LOC100811753 – Nucleoside diphosphate kinase in Glycine max

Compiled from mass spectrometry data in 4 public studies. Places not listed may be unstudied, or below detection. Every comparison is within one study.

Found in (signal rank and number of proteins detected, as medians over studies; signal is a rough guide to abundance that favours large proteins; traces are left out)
- leaf; rank 520 of 1400 (2 studies, 510 to 520)
- leaf (Glycine max with Tetranychus urticae); rank 540 of 840 (1 study)
- alternative protein food; rank 1400 of 4300 (1 study)

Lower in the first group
- roots including hypocotyl of 4-day-old soybean seedlings, cultivar Enrei; flooding (2 days) vs non-flooded, in wild type: 1.7× (n=3)
- roots including hypocotyl of 4-day-old soybean seedlings, flooding-tolerant mutant line; flooding (2 days) vs non-flooded, in mutant line: 2.2× (n=3)